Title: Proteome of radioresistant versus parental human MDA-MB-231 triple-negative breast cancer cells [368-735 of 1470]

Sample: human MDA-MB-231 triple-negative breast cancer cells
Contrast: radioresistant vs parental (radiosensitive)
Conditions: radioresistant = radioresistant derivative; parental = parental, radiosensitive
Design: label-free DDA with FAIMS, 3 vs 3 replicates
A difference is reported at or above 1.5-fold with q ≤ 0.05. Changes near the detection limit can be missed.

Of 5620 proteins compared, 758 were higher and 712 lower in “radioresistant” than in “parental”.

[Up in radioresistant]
Symbol,Name,Fold change,Consistent replicates
MKRN1,E3 ubiquitin-protein ligase makorin-1,2.6x,3/3
SNX9,Sorting nexin-9,2.6x,3/3
SLC25A12,"Electrogenic aspartate/glutamate antiporter SLC25A12, mitochondrial",2.6x,3/3
HIBADH,"3-hydroxyisobutyrate dehydrogenase, mitochondrial",2.6x,3/3
TMEM59,Transmembrane protein 59,2.6x,3/3
OSGEPL1,"tRNA N6-adenosine threonylcarbamoyltransferase, mitochondrial",2.6x,3/3
AHNAK,Neuroblast differentiation-associated protein AHNAK,2.5x,3/3
PNPLA2,Patatin-like phospholipase domain-containing protein 2,2.5x,3/3
SEPTIN10,Septin-10,2.5x,3/3
TMEM209,Transmembrane protein 209,2.5x,3/3
COL6A1,Collagen alpha-1(VI) chain,2.5x,3/3
GHDC,GH3 domain-containing protein,2.5x,3/3
ATP6AP2,Renin receptor,2.5x,3/3
CYBRD1,Plasma membrane ascorbate-dependent reductase CYBRD1,2.5x,3/3
ALDH4A1,"Delta-1-pyrroline-5-carboxylate dehydrogenase, mitochondrial",2.5x,3/3
PCM1,Pericentriolar material 1 protein,2.5x,3/3
TMSB4X,Thymosin beta-4,2.5x,3/3
ETFB,Electron transfer flavoprotein subunit beta,2.5x,3/3
SCAND1,SCAN domain-containing protein 1,2.5x,3/3
VWA8,von Willebrand factor A domain-containing protein 8,2.5x,3/3
GALM,Galactose mutarotase,2.5x,3/3
GCLC,Glutamate--cysteine ligase catalytic subunit,2.5x,3/3
RPUSD3,Mitochondrial mRNA pseudouridine synthase RPUSD3,2.5x,3/3
PC,"Pyruvate carboxylase, mitochondrial",2.5x,3/3
ARMC10,Armadillo repeat-containing protein 10,2.5x,3/3
CHST14,Carbohydrate sulfotransferase 14,2.4x,3/3
ANO6,Anoctamin-6,2.4x,3/3
LNPK,Endoplasmic reticulum junction formation protein lunapark,2.4x,3/3
HLA-A,"HLA class I histocompatibility antigen, A alpha chain",2.4x,3/3
SLC12A9,Solute carrier family 12 member 9,2.4x,3/3
SCP2,Sterol carrier protein 2,2.4x,3/3
VPS52,Vacuolar protein sorting-associated protein 52 homolog,2.4x,3/3
PIK3CB,"Phosphatidylinositol 4,5-bisphosphate 3-kinase catalytic subunit beta isoform",2.4x,3/3
AKR1C3,Aldo-keto reductase family 1 member C3,2.4x,3/3
KAT6A,Histone acetyltransferase KAT6A,2.4x,3/3
PTER,N-acetyltaurine hydrolase,2.4x,3/3
PTPRJ,Receptor-type tyrosine-protein phosphatase eta,2.4x,3/3
ACADVL,"Very long-chain specific acyl-CoA dehydrogenase, mitochondrial",2.4x,3/3
GNE,Bifunctional UDP-N-acetylglucosamine 2-epimerase/N-acetylmannosamine kinase,2.4x,3/3
FZD7,Frizzled-7,2.4x,3/3
RAP2A,Ras-related protein Rap-2a,2.3x,3/3
PHYH,"Phytanoyl-CoA dioxygenase, peroxisomal",2.3x,3/3
RRAS,Ras-related protein R-Ras,2.3x,3/3
LGALS3,Galectin-3,2.3x,3/3
UTP15,U3 small nucleolar RNA-associated protein 15 homolog,2.3x,3/3
UGCG,Ceramide glucosyltransferase,2.3x,3/3
RNF149,E3 ubiquitin-protein ligase RNF149,2.3x,3/3
GATD1,Glutamine amidotransferase-like class 1 domain-containing protein 1,2.3x,3/3
RETSAT,"All-trans-retinol 13,14-reductase",2.3x,3/3
PARD6B,Partitioning defective 6 homolog beta,2.3x,3/3
BLVRA,Biliverdin reductase A,2.3x,3/3
DDB2,DNA damage-binding protein 2,2.3x,3/3
PDAP1,28 kDa heat- and acid-stable phosphoprotein,2.3x,3/3
CAST,Calpastatin,2.3x,3/3
NPC1,NPC intracellular cholesterol transporter 1,2.3x,3/3
DHRS7,Dehydrogenase/reductase SDR family member 7,2.3x,3/3
EFHD2,EF-hand domain-containing protein D2,2.3x,3/3
AGPAT1,1-acyl-sn-glycerol-3-phosphate acyltransferase alpha,2.3x,3/3
CPPED1,Serine/threonine-protein phosphatase CPPED1,2.3x,3/3
ETHE1,"Persulfide dioxygenase ETHE1, mitochondrial",2.3x,3/3
UBE2L6,Ubiquitin/ISG15-conjugating enzyme E2 L6,2.3x,3/3
ERAP1,Endoplasmic reticulum aminopeptidase 1,2.2x,3/3
PLS1,Plastin-1,2.2x,3/3
PODXL,Podocalyxin,2.2x,3/3
STAMBP,STAM-binding protein,2.2x,3/3
ACBD5,Acyl-CoA-binding domain-containing protein 5,2.2x,3/3
NUP205,Nuclear pore complex protein Nup205,2.2x,3/3
KIF21A,Kinesin-like protein KIF21A,2.2x,3/3
DLD,"Dihydrolipoyl dehydrogenase, mitochondrial",2.2x,3/3
CYB5R4,Cytochrome b5 reductase 4,2.2x,3/3
TFE3,Transcription factor E3,2.2x,3/3
TAF10,Transcription initiation factor TFIID subunit 10,2.2x,3/3
DNPEP,Aspartyl aminopeptidase,2.2x,3/3
RAB11FIP5,Rab11 family-interacting protein 5,2.2x,3/3
PRKAR1B,cAMP-dependent protein kinase type I-beta regulatory subunit,2.2x,3/3
GNB2,Guanine nucleotide-binding protein G(I)/G(S)/G(T) subunit beta-2,2.2x,3/3
XRN1,5'-3' exoribonuclease 1,2.2x,3/3
UBE2H,Ubiquitin-conjugating enzyme E2 H,2.2x,3/3
PTCD1,"Pentatricopeptide repeat-containing protein 1, mitochondrial",2.2x,3/3
VPS13C,Intermembrane lipid transfer protein VPS13C,2.2x,3/3
DENND4C,DENN domain-containing protein 4C,2.2x,3/3
PRDX5,"Peroxiredoxin-5, mitochondrial",2.2x,3/3
PSMB8,Proteasome subunit beta type-8,2.2x,3/3
RPAIN,RPA-interacting protein,2.2x,3/3
ARMC9,LisH domain-containing protein ARMC9,2.2x,3/3
PAK1,Serine/threonine-protein kinase PAK 1,2.2x,3/3
FAM133B,Protein FAM133B,2.2x,3/3
TNFAIP2,Tumor necrosis factor alpha-induced protein 2,2.2x,3/3
ITGA3,Integrin alpha-3,2.2x,3/3
IGF2R,Cation-independent mannose-6-phosphate receptor,2.2x,3/3
CUEDC2,CUE domain-containing protein 2,2.2x,3/3
AACS,Acetoacetyl-CoA synthetase,2.2x,3/3
TBC1D5,TBC1 domain family member 5,2.2x,3/3
ECI2,Enoyl-CoA delta isomerase 2,2.2x,3/3
NHERF2,Na(+)/H(+) exchange regulatory cofactor NHE-RF2,2.2x,3/3
TBC1D2B,TBC1 domain family member 2B,2.2x,3/3
INF2,Inverted formin-2,2.2x,3/3
GALK2,N-acetylgalactosamine kinase,2.2x,3/3
SYPL1,Synaptophysin-like protein 1,2.2x,3/3
VAT1,Synaptic vesicle membrane protein VAT-1 homolog,2.1x,3/3
KANK2,KN motif and ankyrin repeat domain-containing protein 2,2.1x,3/3
MAPK13,Mitogen-activated protein kinase 13,2.1x,3/3
NRP1,Neuropilin-1,2.1x,3/3
MYO5C,Unconventional myosin-Vc,2.1x,3/3
SH3BGRL3,SH3 domain-binding glutamic acid-rich-like protein 3,2.1x,3/3
NIF3L1,NIF3-like protein 1,2.1x,3/3
CASK,Peripheral plasma membrane protein CASK,2.1x,3/3
CDCP1,CUB domain-containing protein 1,2.1x,3/3
STX12,Syntaxin-12,2.1x,3/3
MTERF3,"Transcription termination factor 3, mitochondrial",2.1x,3/3
DYSF,Dysferlin,2.1x,3/3
TNFRSF12A,Tumor necrosis factor receptor superfamily member 12A,2.1x,3/3
SLC20A1,Sodium-dependent phosphate transporter 1,2.1x,3/3
SLC35B2,Adenosine 3'-phospho 5'-phosphosulfate transporter 1,2.1x,3/3
SNX12,Sorting nexin-12,2.1x,3/3
IDH1,Isocitrate dehydrogenase [NADP] cytoplasmic,2.1x,3/3
NDUFS6,"NADH dehydrogenase [ubiquinone] iron-sulfur protein 6, mitochondrial",2.1x,3/3
SEMA7A,Semaphorin-7A,2.1x,3/3
ETFA,"Electron transfer flavoprotein subunit alpha, mitochondrial",2.1x,3/3
RAB9A,Ras-related protein Rab-9A,2.1x,3/3
TGFBR1,TGF-beta receptor type-1,2.1x,3/3
VPS50,Syndetin,2.1x,3/3
PXDN,Peroxidasin homolog,2.1x,3/3
ALDH1B1,"Aldehyde dehydrogenase X, mitochondrial",2.1x,3/3
G6PD,Glucose-6-phosphate 1-dehydrogenase,2.1x,3/3
SRI,Sorcin,2.1x,3/3
RAB27A,Ras-related protein Rab-27A,2.1x,3/3
MPDZ,Multiple PDZ domain protein,2.1x,3/3
DSG2,Desmoglein-2,2.1x,3/3
SUCLG2,"Succinate--CoA ligase [GDP-forming] subunit beta, mitochondrial",2.1x,3/3
GALK1,Galactokinase,2.1x,3/3
GNA12,Guanine nucleotide-binding protein subunit alpha-12,2.1x,3/3
ITGB5,Integrin beta-5,2.1x,3/3
DPP3,Dipeptidyl peptidase 3,2.1x,3/3
PTGR2,Prostaglandin reductase 2,2.1x,3/3
PRKAR1A,cAMP-dependent protein kinase type I-alpha regulatory subunit,2.1x,3/3
DENND11,DENN domain-containing protein 11,2.1x,3/3
ADAM9,Disintegrin and metalloproteinase domain-containing protein 9,2.1x,3/3
MYO10,Unconventional myosin-X,2.1x,3/3
PML,Protein PML,2.1x,3/3
TRIM16,Tripartite motif-containing protein 16,2.1x,3/3
WIPF2,WAS/WASL-interacting protein family member 2,2.1x,3/3
UBE2E3,Ubiquitin-conjugating enzyme E2 E3,2.1x,3/3
PGLS,6-phosphogluconolactonase,2x,3/3
LRRFIP1,Leucine-rich repeat flightless-interacting protein 1,2x,3/3
TIMP2,Metalloproteinase inhibitor 2,2x,3/3
GALNT3,Polypeptide N-acetylgalactosaminyltransferase 3,2x,3/3
DPYSL2,Dihydropyrimidinase-related protein 2,2x,3/3
ARFGEF1,Brefeldin A-inhibited guanine nucleotide-exchange protein 1,2x,3/3
MDH2,"Malate dehydrogenase, mitochondrial",2x,3/3
SVIP,Small VCP/p97-interacting protein,2x,3/3
RB1CC1,RB1-inducible coiled-coil protein 1,2x,3/3
DHRS4,Dehydrogenase/reductase SDR family member 4,2x,3/3
PPIC,Peptidyl-prolyl cis-trans isomerase C,2x,3/3
GSE1,Genetic suppressor element 1,2x,3/3
FAF1,FAS-associated factor 1,2x,3/3
SDCBP,Syntenin-1,2x,3/3
MAP1LC3B2,Microtubule-associated protein 1 light chain 3 beta 2,2x,3/3
STRBP,Spermatid perinuclear RNA-binding protein,2x,3/3
ABHD11,sn-1-specific diacylglycerol lipase ABHD11,2x,3/3
FDFT1,Squalene synthase,2x,3/3
IQGAP1,Ras GTPase-activating-like protein IQGAP1,2x,3/3
PPP1R7,Protein phosphatase 1 regulatory subunit 7,2x,3/3
GLG1,Golgi apparatus protein 1,2x,3/3
DOCK4,Dedicator of cytokinesis protein 4,2x,3/3
PRKAG2,5'-AMP-activated protein kinase subunit gamma-2,2x,3/3
MT-ATP8,ATP synthase F(0) complex subunit 8,2x,3/3
ACAA2,"3-ketoacyl-CoA thiolase, mitochondrial",2x,3/3
PGK1,Phosphoglycerate kinase 1,2x,3/3
MAP1B,Microtubule-associated protein 1B,2x,3/3
SPR,Sepiapterin reductase,2x,3/3
TBL2,Transducin beta-like protein 2,2x,3/3
ABHD16A,Phosphatidylserine lipase ABHD16A,2x,3/3
DECR1,"2,4-dienoyl-CoA reductase [(3E)-enoyl-CoA-producing], mitochondrial",2x,3/3
MINPP1,Multiple inositol polyphosphate phosphatase 1,2x,3/3
MTMR14,"Phosphatidylinositol-3,5-bisphosphate 3-phosphatase MTMR14",2x,3/3
PKM,Pyruvate kinase PKM,2x,3/3
ABCD4,Lysosomal cobalamin transporter ABCD4,2x,3/3
NQO2,Ribosyldihydronicotinamide dehydrogenase [quinone],2x,3/3
SNX3,Sorting nexin-3,2x,3/3
BCAP29,B-cell receptor-associated protein 29,2x,3/3
C11orf68,UPF0696 protein C11orf68,2x,3/3
GRN,Progranulin,2x,3/3
ASPSCR1,Tether containing UBX domain for GLUT4,2x,3/3
LACTB,"Serine beta-lactamase-like protein LACTB, mitochondrial",2x,3/3

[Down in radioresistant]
Gene,Description,Fold change,Consistent replicates
PRR12,Proline-rich protein 12,2.6x,3/3
IRS2,Insulin receptor substrate 2,2.6x,3/3
DDX54,ATP-dependent RNA helicase DDX54,2.6x,3/3
MAZ,Myc-associated zinc finger protein,2.6x,3/3
RPL7L1,Ribosomal protein uL30-like,2.6x,3/3
EED,Polycomb protein EED,2.6x,3/3
MED15,Mediator of RNA polymerase II transcription subunit 15,2.6x,3/3
ARID4B,AT-rich interactive domain-containing protein 4B,2.6x,3/3
LRRC41,Leucine-rich repeat-containing protein 41,2.6x,3/3
MTREX,Exosome RNA helicase MTR4,2.6x,3/3
SMARCAD1,SWI/SNF-related matrix-associated actin-dependent regulator of chromatin subfamily A containing DEAD/H box 1,2.5x,3/3
PDCD2L,Programmed cell death protein 2-like,2.5x,3/3
MRPL52,Large ribosomal subunit protein mL52,2.5x,2/2
SETD7,Histone-lysine N-methyltransferase SETD7,2.5x,3/3
RPAP2,Putative RNA polymerase II subunit B1 CTD phosphatase RPAP2,2.5x,3/3
ENG,Endoglin,2.5x,3/3
WIZ,Protein Wiz,2.5x,3/3
CDH4,Cadherin-4,2.5x,3/3
GPRC5A,Retinoic acid-induced protein 3,2.5x,3/3
DDX50,ATP-dependent RNA helicase DDX50,2.5x,3/3
RIF1,Telomere-associated protein RIF1,2.5x,3/3
DFFA,DNA fragmentation factor subunit alpha,2.5x,3/3
RFK,Riboflavin kinase,2.5x,3/3
GTPBP1,GTP-binding protein 1,2.5x,3/3
DUSP4,Dual specificity protein phosphatase 4,2.5x,3/3
HGH1,Protein HGH1 homolog,2.5x,3/3
ARGLU1,Arginine and glutamate-rich protein 1,2.5x,3/3
AVL9,Late secretory pathway protein AVL9 homolog,2.5x,3/3
PNN,Pinin,2.5x,3/3
EDRF1,Erythroid differentiation-related factor 1,2.5x,3/3
TMTC3,Protein O-mannosyl-transferase TMTC3,2.4x,3/3
ANKRD52,Serine/threonine-protein phosphatase 6 regulatory ankyrin repeat subunit C,2.4x,3/3
ATAD2,ATPase family AAA domain-containing protein 2,2.4x,3/3
PRPF3,U4/U6 small nuclear ribonucleoprotein Prp3,2.4x,3/3
RRP15,RRP15-like protein,2.4x,3/3
BRIX1,Ribosome biogenesis protein BRX1 homolog,2.4x,3/3
UAP1,UDP-N-acetylhexosamine pyrophosphorylase,2.4x,3/3
MED13L,Mediator of RNA polymerase II transcription subunit 13-like,2.4x,3/3
GLMN,Glomulin,2.4x,3/3
NQO1,NAD(P)H dehydrogenase [quinone] 1,2.4x,3/3
RAD51,DNA repair protein RAD51 homolog 1,2.4x,3/3
ZDHHC17,Palmitoyltransferase ZDHHC17,2.4x,3/3
SKP2,S-phase kinase-associated protein 2,2.4x,3/3
SERPINH1,Serpin H1,2.4x,3/3
NAF1,H/ACA ribonucleoprotein complex non-core subunit NAF1,2.4x,3/3
ZGPAT,Zinc finger CCCH-type with G patch domain-containing protein,2.4x,3/3
PRPF31,U4/U6 small nuclear ribonucleoprotein Prp31,2.4x,3/3
RIOK2,Serine/threonine-protein kinase RIO2,2.4x,3/3
ZNF830,Zinc finger protein 830,2.3x,3/3
GON4L,GON-4-like protein,2.3x,3/3
TRIM59,Tripartite motif-containing protein 59,2.3x,3/3
PNP,Purine nucleoside phosphorylase,2.3x,3/3
P3H2,Prolyl 3-hydroxylase 2,2.3x,3/3
LRRC8D,Volume-regulated anion channel subunit LRRC8D,2.3x,3/3
TNRC6A,Trinucleotide repeat-containing gene 6A protein,2.3x,3/3
PPP2R1B,Serine/threonine-protein phosphatase 2A 65 kDa regulatory subunit A beta isoform,2.3x,3/3
TUBGCP5,Gamma-tubulin complex component 5,2.3x,3/3
CERS6,Ceramide synthase 6,2.3x,3/3
DERL2,Derlin-2,2.3x,3/3
CENPU,Centromere protein U,2.3x,3/3
PES1,Pescadillo homolog,2.3x,3/3
POLR3C,DNA-directed RNA polymerase III subunit RPC3,2.3x,3/3
RRP12,RRP12-like protein,2.3x,3/3
DIMT1,Dimethyladenosine transferase,2.3x,3/3
PRKAA2,5'-AMP-activated protein kinase catalytic subunit alpha-2,2.3x,3/3
UCK2,Uridine-cytidine kinase 2,2.3x,3/3
SBNO1,Protein strawberry notch homolog 1,2.3x,3/3
CHAMP1,Chromosome alignment-maintaining phosphoprotein 1,2.3x,3/3
CKS2,Cyclin-dependent kinases regulatory subunit 2,2.3x,3/3
AAMP,Angio-associated migratory cell protein,2.3x,3/3
PPME1,Protein phosphatase methylesterase 1,2.3x,3/3
CCNB1,G2/mitotic-specific cyclin-B1,2.3x,3/3
SMIM26,Small integral membrane protein 26,2.3x,2/2
SUZ12,Polycomb protein SUZ12,2.2x,3/3
THOC7,THO complex subunit 7,2.2x,2/2
SLC7A6,Y+L amino acid transporter 2,2.2x,3/3
CCNA2,Cyclin-A2,2.2x,3/3
STK3,Serine/threonine-protein kinase 3,2.2x,3/3
CLNS1A,Methylosome subunit pICln,2.2x,3/3
G3BP2,Ras GTPase-activating protein-binding protein 2,2.2x,3/3
DNMT3A,DNA (cytosine-5)-methyltransferase 3A,2.2x,3/3
NCOR1,Nuclear receptor corepressor 1,2.2x,3/3
POLR2H,"DNA-directed RNA polymerases I, II, and III subunit RPABC3",2.2x,3/3
NLE1,Notchless protein homolog 1,2.2x,3/3
GPATCH4,G patch domain-containing protein 4,2.2x,3/3
MICAL3,[F-actin]-monooxygenase MICAL3,2.2x,3/3
GNL3,Guanine nucleotide-binding protein-like 3,2.2x,3/3
GARRE1,Granule associated Rac and RHOG effector protein 1,2.2x,3/3
HEXIM1,Protein HEXIM1,2.2x,3/3
MED8,Mediator of RNA polymerase II transcription subunit 8,2.2x,3/3
LIN54,Protein lin-54 homolog,2.2x,3/3
MGAT1,"Alpha-1,3-mannosyl-glycoprotein 2-beta-N-acetylglucosaminyltransferase",2.2x,3/3
TPRG1L,Tumor protein p63-regulated gene 1-like protein,2.2x,3/3
NUDCD1,NudC domain-containing protein 1,2.2x,3/3
NUMBL,Numb-like protein,2.2x,3/3
RPRD1A,Regulation of nuclear pre-mRNA domain-containing protein 1A,2.2x,3/3
MPST,3-mercaptopyruvate sulfurtransferase,2.2x,3/3
KRI1,Protein KRI1 homolog,2.2x,3/3
MORF4L1,Mortality factor 4-like protein 1,2.2x,3/3
SORBS3,Vinexin,2.1x,3/3
SLC7A11,Cystine/glutamate transporter,2.1x,3/3
BOP1,Ribosome biogenesis protein BOP1,2.1x,3/3
ALKBH2,DNA oxidative demethylase ALKBH2,2.1x,3/3
UBE2S,Ubiquitin-conjugating enzyme E2 S,2.1x,3/3
FBL,rRNA 2'-O-methyltransferase fibrillarin,2.1x,3/3
ZFR,Zinc finger RNA-binding protein,2.1x,3/3
NAV3,Neuron navigator 3,2.1x,3/3
DDX27,Probable ATP-dependent RNA helicase DDX27,2.1x,3/3
RCHY1,RING finger and CHY zinc finger domain-containing protein 1,2.1x,3/3
CDC45,Cell division control protein 45 homolog,2.1x,3/3
ZNF217,Zinc finger protein 217,2.1x,3/3
NOB1,RNA-binding protein NOB1,2.1x,3/3
CCDC85C,Coiled-coil domain-containing protein 85C,2.1x,3/3
FRG1,Protein FRG1,2.1x,3/3
CUL4A,Cullin-4A,2.1x,3/3
NOL4L,Nucleolar protein 4-like,2.1x,3/3
RBM7,RNA-binding protein 7,2.1x,3/3
EXOSC9,Exosome complex component RRP45,2.1x,3/3
RAD54L2,Helicase ARIP4,2.1x,3/3
HSPA2,Heat shock-related 70 kDa protein 2,2.1x,3/3
RAD51AP1,RAD51-associated protein 1,2.1x,3/3
RBM42,RNA-binding protein 42,2.1x,3/3
ORAI1,Calcium release-activated calcium channel protein 1,2.1x,2/2
SIRT1,NAD-dependent protein deacetylase sirtuin-1,2.1x,3/3
FTSJ3,pre-rRNA 2'-O-ribose RNA methyltransferase FTSJ3,2.1x,3/3
GNG12,Guanine nucleotide-binding protein G(I)/G(S)/G(O) subunit gamma-12,2.1x,3/3
ELL,RNA polymerase II elongation factor ELL,2.1x,3/3
EEFSEC,Selenocysteine-specific elongation factor,2.1x,3/3
INTS6,Integrator complex subunit 6,2.1x,3/3
LENG1,Leukocyte receptor cluster member 1,2.1x,3/3
PRMT7,Protein arginine N-methyltransferase 7,2.1x,3/3
AFF1,AF4/FMR2 family member 1,2.1x,3/3
UBASH3B,Ubiquitin-associated and SH3 domain-containing protein B,2.1x,3/3
CIAO2B,Cytosolic iron-sulfur assembly component 2B,2.1x,3/3
URI1,Unconventional prefoldin RPB5 interactor 1,2.1x,3/3
ANP32E,Acidic leucine-rich nuclear phosphoprotein 32 family member E,2.1x,3/3
TOP3A,DNA topoisomerase 3-alpha,2.1x,3/3
SAMD4A,Protein Smaug homolog 1,2x,3/3
PDLIM3,PDZ and LIM domain protein 3,2x,3/3
ZBTB11,Zinc finger and BTB domain-containing protein 11,2x,3/3
MRPS14,Small ribosomal subunit protein uS14m,2x,3/3
GEMIN2,Gem-associated protein 2,2x,3/3
MYADM,Myeloid-associated differentiation marker,2x,3/3
CNIH4,Protein cornichon homolog 4,2x,3/3
LAMB3,Laminin subunit beta-3,2x,3/3
INO80C,INO80 complex subunit C,2x,2/2
TAX1BP3,Tax1-binding protein 3,2x,3/3
EXOG,"Nuclease EXOG, mitochondrial",2x,3/3
MYH9,Myosin-9,2x,3/3
SNRPF,Small nuclear ribonucleoprotein F,2x,3/3
ANKRD50,Ankyrin repeat domain-containing protein 50,2x,3/3
ENC1,Ectoderm-neural cortex protein 1,2x,3/3
ZNF787,Zinc finger protein 787,2x,3/3
DIS3,Exosome complex exonuclease RRP44,2x,3/3
NIP7,60S ribosome subunit biogenesis protein NIP7 homolog,2x,3/3
PRPF4,U4/U6 small nuclear ribonucleoprotein Prp4,2x,3/3
SLC3A2,Amino acid transporter heavy chain SLC3A2,2x,3/3
NUMA1,Nuclear mitotic apparatus protein 1,2x,3/3
ING2,Inhibitor of growth protein 2,2x,3/3
VPS72,Vacuolar protein sorting-associated protein 72 homolog,2x,3/3
RRM1,Ribonucleoside-diphosphate reductase large subunit,2x,3/3
SURF4,Surfeit locus protein 4,2x,3/3
CCNT1,Cyclin-T1,2x,3/3
NSMCE4A,Non-structural maintenance of chromosomes element 4 homolog A,2x,3/3
DDX49,Probable ATP-dependent RNA helicase DDX49,2x,3/3
SLC1A5,Neutral amino acid transporter B(0),2x,3/3
GTPBP4,GTP-binding protein 4,2x,3/3
TXNDC12,Thioredoxin domain-containing protein 12,2x,3/3
ZNF330,Zinc finger protein 330,2x,3/3
RBM15,RNA-binding protein 15,2x,3/3
TRMT2A,tRNA (uracil-5-)-methyltransferase homolog A,2x,3/3
PWP1,Periodic tryptophan protein 1 homolog,2x,3/3
BRD8,Bromodomain-containing protein 8,2x,3/3
TIMM23,Mitochondrial import inner membrane translocase subunit Tim23,2x,3/3
POLR3K,DNA-directed RNA polymerase III subunit RPC10,2x,3/3
ANGEL2,Protein angel homolog 2,2x,3/3
BLTP2,Bridge-like lipid transfer protein family member 2,2x,3/3
XRCC3,DNA repair protein XRCC3,2x,3/3
MED14,Mediator of RNA polymerase II transcription subunit 14,2x,3/3
KCTD14,BTB/POZ domain-containing protein KCTD14,2x,3/3
TSEN34,tRNA-splicing endonuclease subunit Sen34,2x,3/3
CDK11B,Cyclin-dependent kinase 11B,2x,3/3
SMARCA5,SWI/SNF-related matrix-associated actin-dependent regulator of chromatin subfamily A member 5,2x,3/3